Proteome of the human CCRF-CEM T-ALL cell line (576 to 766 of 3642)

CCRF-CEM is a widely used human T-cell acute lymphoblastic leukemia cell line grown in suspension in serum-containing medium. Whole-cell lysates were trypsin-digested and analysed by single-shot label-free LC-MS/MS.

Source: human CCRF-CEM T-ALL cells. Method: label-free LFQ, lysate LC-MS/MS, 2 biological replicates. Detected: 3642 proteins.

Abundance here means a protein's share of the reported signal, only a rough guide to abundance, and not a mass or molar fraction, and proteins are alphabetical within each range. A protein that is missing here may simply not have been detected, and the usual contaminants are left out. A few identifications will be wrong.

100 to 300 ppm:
Gene,Description
ACO2,"Aconitate hydratase, mitochondrial"
ACTL6A/ACTL6B,Actin-like protein 6A
ACTR1A,Alpha-centractin
ADAR,Double-stranded RNA-specific adenosine deaminase
ADSL,Adenylosuccinate lyase
AGPS,"Alkyldihydroxyacetonephosphate synthase, peroxisomal"
AKR1B1/AKR1B15,Aldo-keto reductase family 1 member B1
ALDH9A1,4-trimethylaminobutyraldehyde dehydrogenase
ANXA11/ANXA13,Annexin A11
ANXA7,Annexin A7
AP2B1,AP-2 complex subunit beta
APEH,Acylamino-acid-releasing enzyme
ARCN1,Coatomer subunit delta
ARPC5,Actin-related protein 2/3 complex subunit 5
ATP2A3,Sarcoplasmic/endoplasmic reticulum calcium ATPase 3
ATP5PB,"ATP synthase peripheral stalk subunit b, mitochondrial"
ATP6V1A,V-type proton ATPase catalytic subunit A
BAZ1B,Tyrosine-protein kinase BAZ1B
BLMH,Bleomycin hydrolase
CAPZA2,F-actin-capping protein subunit alpha-2
CBX1,Chromobox protein homolog 1
CDC37,Hsp90 co-chaperone Cdc37
CDC42/RHOJ/RHOQ,Cell division control protein 42 homolog
CDC5L,Cell division cycle 5-like protein
CHCHD2,Coiled-coil-helix-coiled-coil-helix domain-containing protein 2
CHORDC1,Cysteine and histidine-rich domain-containing protein 1
CKAP5,Cytoskeleton-associated protein 5
CNDP2,Cytosolic non-specific dipeptidase
COX5A,"Cytochrome c oxidase subunit 5A, mitochondrial"
CPNE3/CPNE8/CPNE5/…,Copine-3
CPSF6,Cleavage and polyadenylation specificity factor subunit 6
CSNK2B,Casein kinase II subunit beta
CSRP1,Cysteine and glycine-rich protein 1
CTSD,Cathepsin D
CYFIP2,Cytoplasmic FMR1-interacting protein 2
CYRIB,CYFIP-related Rac1 interactor B
DAZAP1,DAZ-associated protein 1
DDT/DDTL,D-dopachrome decarboxylase
DDX18,ATP-dependent RNA helicase DDX18
DDX19A/DDX19B/DDX25,ATP-dependent RNA helicase DDX19A
DDX39A,ATP-dependent RNA helicase DDX39A
DECR1,"2,4-dienoyl-CoA reductase [(3E)-enoyl-CoA-producing], mitochondrial"
DEK,Protein DEK
DIAPH1,Protein diaphanous homolog 1
DKC1,H/ACA ribonucleoprotein complex subunit DKC1
DNAJC9,DnaJ homolog subfamily C member 9
DNMT1,DNA (cytosine-5)-methyltransferase 1
DPP3,Dipeptidyl peptidase 3
DSTN,Destrin
DYNLL2,"Dynein light chain 2, cytoplasmic"
ECH1,"Delta(3,5)-Delta(2,4)-dienoyl-CoA isomerase, mitochondrial"
EDC4,Enhancer of mRNA-decapping protein 4
EIF3G,Eukaryotic translation initiation factor 3 subunit G
EIF3K,Eukaryotic translation initiation factor 3 subunit K
EIF3M,Eukaryotic translation initiation factor 3 subunit M
EIF4B,Eukaryotic translation initiation factor 4B
EIF4G2,Eukaryotic translation initiation factor 4 gamma 2
EIF5,Eukaryotic translation initiation factor 5
EIF6,Eukaryotic translation initiation factor 6
ELOC,Elongin-C
EPB41L2,Band 4.1-like protein 2
ERAP1,Endoplasmic reticulum aminopeptidase 1
ESYT1,Extended synaptotagmin-1
ETF1,Eukaryotic peptide chain release factor subunit 1
ETFA,"Electron transfer flavoprotein subunit alpha, mitochondrial"
FARSB,Phenylalanine--tRNA ligase beta subunit
FAU,Ubiquitin-like FUBI-ribosomal protein eS30 fusion protein
FKBP3,Peptidyl-prolyl cis-trans isomerase FKBP3
FLNB,Filamin-B
FUBP3,Far upstream element-binding protein 3
GFPT1,Glutamine--fructose-6-phosphate aminotransferase [isomerizing] 1
GLOD4,Glyoxalase domain-containing protein 4
GMFG,Glia maturation factor gamma
GNB2,Guanine nucleotide-binding protein G(I)/G(S)/G(T) subunit beta-2
GOT1,"Aspartate aminotransferase, cytoplasmic"
GRB2,Growth factor receptor-bound protein 2
GSTO1,Glutathione S-transferase omega-1
H1-3,Histone H1.3
HADHB,"Trifunctional enzyme subunit beta, mitochondrial"
HAT1,Histone acetyltransferase type B catalytic subunit
HCFC1,Host cell factor 1
HK1/HKDC1,Hexokinase-1
HP1BP3,Heterochromatin protein 1-binding protein 3
HUWE1,E3 ubiquitin-protein ligase HUWE1
IDH1,Isocitrate dehydrogenase [NADP] cytoplasmic
IGF2R,Cation-independent mannose-6-phosphate receptor
IPO7,Importin-7
ITGB2,Integrin beta-2
JPT1,Jupiter microtubule associated homolog 1
KDM1A,Lysine-specific histone demethylase 1A
KIF11,Kinesin-like protein KIF11
LIG1,DNA ligase 1
LMNB2,Lamin-B2
MAP4,Microtubule-associated protein 4
MYL3,Myosin light chain 3
NAP1L4,Nucleosome assembly protein 1-like 4
NAT10,RNA cytidine acetyltransferase
NCAPD2,Condensin complex subunit 1
NPEPPS/NPEPPSL1,Puromycin-sensitive aminopeptidase
NSFL1C,NSFL1 cofactor p47
NSUN2,RNA cytosine C(5)-methyltransferase NSUN2
NUMA1,Nuclear mitotic apparatus protein 1
OTUB1,Ubiquitin thioesterase OTUB1
PABPC4/PABPC4L,Polyadenylate-binding protein 4
PAFAH1B1,Platelet-activating factor acetylhydrolase IB subunit beta
PAFAH1B3,Platelet-activating factor acetylhydrolase IB subunit alpha1
PDHA1/PDHA2,"Pyruvate dehydrogenase E1 component subunit alpha, somatic form, mitochondrial"
PDHB,"Pyruvate dehydrogenase E1 component subunit beta, mitochondrial"
PDS5A,Sister chromatid cohesion protein PDS5 homolog A
PIN1/PIN1P1,Peptidyl-prolyl cis-trans isomerase NIMA-interacting 1
PITPNB,Phosphatidylinositol transfer protein beta isoform
PLEC,Plectin
PNN,Pinin
PREP,Prolyl endopeptidase
PRMT5,Protein arginine N-methyltransferase 5
PSMA3,Proteasome subunit alpha type-3
PSMB2,Proteasome subunit beta type-2
PSMC3,26S proteasome regulatory subunit 6A
PSMC6,26S proteasome regulatory subunit 10B
PSMD12,26S proteasome non-ATPase regulatory subunit 12
PSMD4,26S proteasome non-ATPase regulatory subunit 4
PSMD7,26S proteasome non-ATPase regulatory subunit 7
PSME3,Proteasome activator complex subunit 3
PSPC1,Paraspeckle component 1
PTPN6,Tyrosine-protein phosphatase non-receptor type 6
RAB14,Ras-related protein Rab-14
RAD23B,UV excision repair protein RAD23 homolog B
RAE1,mRNA export factor RAE1
RANGAP1,Ran GTPase-activating protein 1
RAP1B/RAP1BL,Ras-related protein Rap-1b
RAP1GDS1,Rap1 GTPase-GDP dissociation stimulator 1
RBM3,RNA-binding protein 3
RECQL,ATP-dependent DNA helicase Q1
RPA2,Replication protein A 32 kDa subunit
RPL28,Large ribosomal subunit protein eL28
RPL29,Large ribosomal subunit protein eL29
RPL34,Large ribosomal subunit protein eL34
RPL36A/RPL36AL,Large ribosomal subunit protein eL42
RPLP1,Large ribosomal subunit protein P1
RPS15,Small ribosomal subunit protein uS19
RPS23,Small ribosomal subunit protein uS12
RPS29,Small ribosomal subunit protein uS14
RRBP1/NIN,Ribosome-binding protein 1
RRM2/RRM2B,Ribonucleoside-diphosphate reductase subunit M2
RSL1D1,Ribosomal L1 domain-containing protein 1
SAE1,SUMO-activating enzyme subunit 1
SALL2,Sal-like protein 2
SAR1A,Small COPII coat GTPase SAR1A
SART3,"Spliceosome associated factor 3, U4/U6 recycling protein"
SASH3,SAM and SH3 domain-containing protein 3
SATB1/SATB2,DNA-binding protein SATB1
SDHA,"Succinate dehydrogenase [ubiquinone] flavoprotein subunit, mitochondrial"
SEC13,Protein SEC13 homolog
SEPTIN1,Septin-1
SF1,Splicing factor 1
SKP1,S-phase kinase-associated protein 1
SLIRP,"SRA stem-loop-interacting RNA-binding protein, mitochondrial"
SMARCA4,SWI/SNF-related matrix-associated actin-dependent regulator of chromatin subfamily A member 4
SMU1,WD40 repeat-containing protein SMU1
SNRNP40,U5 small nuclear ribonucleoprotein 40 kDa protein
SORD,Sorbitol dehydrogenase
SRM,Spermidine synthase
SRP14,Signal recognition particle 14 kDa protein
SRP72,Signal recognition particle subunit SRP72
SRRT,Serrate RNA effector molecule homolog
SRSF9,Serine/arginine-rich splicing factor 9
SSBP1,"Single-stranded DNA-binding protein, mitochondrial"
STAT3,Signal transducer and activator of transcription 3
SUGT1,Protein SGT1 homolog
TCEA1,Transcription elongation factor A protein 1
TMX1,Thioredoxin-related transmembrane protein 1
TOP2B,DNA topoisomerase 2-beta
TRA2B,Transformer-2 protein homolog beta
TTLL12,Tubulin--tyrosine ligase-like protein 12
TUBA1C,Tubulin alpha-1C chain
TWF2,Twinfilin-2
TXNDC17,Thioredoxin domain-containing protein 17
TXNL1,Thioredoxin-like protein 1
TYMS,Thymidylate synthase
U2SURP,U2 snRNP-associated SURP motif-containing protein
UBA2,SUMO-activating enzyme subunit 2
UBAP2L,Ubiquitin-associated protein 2-like
UBE2I,SUMO-conjugating enzyme UBC9
UBTF,Nucleolar transcription factor 1
UGP2,UTP--glucose-1-phosphate uridylyltransferase
UQCRC2,"Cytochrome b-c1 complex subunit 2, mitochondrial"
USO1/DENND4C,General vesicular transport factor p115
USP5,Ubiquitin carboxyl-terminal hydrolase 5
VPS35,Vacuolar protein sorting-associated protein 35
WARS1,"Tryptophan--tRNA ligase, cytoplasmic"
XRN2,5'-3' exoribonuclease 2